## CNAG_02473 Endoplasmic reticulum protein in Cryptococcus neoformans [J9VLK3]

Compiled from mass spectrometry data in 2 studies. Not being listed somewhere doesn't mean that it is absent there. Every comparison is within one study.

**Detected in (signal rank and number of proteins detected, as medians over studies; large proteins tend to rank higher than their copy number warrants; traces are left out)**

cultured cells — rank 1200 of 3500 (2 studies, 690 to 1800)

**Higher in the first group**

DMEM at 37°C and 5% CO2 vs YPD at 30°C, wild type — Cryptococcus neoformans KN99 cells — 4.4x (n=4)

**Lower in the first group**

hypervirulent isolate UgCl422 vs reference strain KN99α — Cryptococcus neoformans serotype A strains cultured in YPD broth — 3.4x (n=4)